# Staphylococcus aureus sdhA (succinate dehydrogenase)

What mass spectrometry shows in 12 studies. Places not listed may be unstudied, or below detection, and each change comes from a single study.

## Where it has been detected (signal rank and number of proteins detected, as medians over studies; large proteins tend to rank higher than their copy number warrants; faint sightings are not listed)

• cultured cells	rank 240 of 1300 (11 studies, middle half 100 to 330)

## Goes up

• cells of Staphylococcus aureus USA300 LAC grown in TSB | 6 h vs 3 h of growth | 2.1x (n=4)
• cells of Staphylococcus aureus USA300 LAC grown in TSB | 16 h vs 3 h of growth | 3.6x (n=4)
• Staphylococcus aureus JE2 (MRSA) cultures grown on agar | growth in milk vs growth on BHI | 2x (n=5)
• Staphylococcus aureus JE2 (MRSA) cultures grown on agar | growth in milk vs growth on bovine serum | 1.5x (n=5)

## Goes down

• Staphylococcus aureus Newman cells recovered from titanium discs after 24 h | nanopillar surface NW-850-5 vs smooth titanium control surface | 1.7x (n=3)
• S. aureus Newman cultured in TSB | crizotinib (0.5x MIC, 1 h) vs untreated | 1.9x (n=3)
• Staphylococcus aureus USA300 LAC wild-type cells grown in TSB | 500 µM 2,2-dipyridyl (6 h) vs untreated | 16x (n=3)
• secreted proteins from Staphylococcus aureus USA300 LAC cultures grown in TSB | 6 h vs 3 h of growth | 2.7x (n=4)